## Strictosidine synthase conserved region domain-containing protein (LOC100778397) in Glycine max

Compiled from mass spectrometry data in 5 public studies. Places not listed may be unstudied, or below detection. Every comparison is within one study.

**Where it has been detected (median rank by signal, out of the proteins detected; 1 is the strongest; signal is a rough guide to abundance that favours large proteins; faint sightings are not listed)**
• tempeh (microbial community with Glycine max): no. 380 of 1100 (1 study)
• alternative protein food: no. 760 of 4300 (1 study)
• leaf: no. 1200 of 7200 (1 study)
• tofu: no. 530 of 1300 (1 study)
• root: no. 2100 of 5500 (1 study)
• seed: no. 2400 of 3500 (1 study)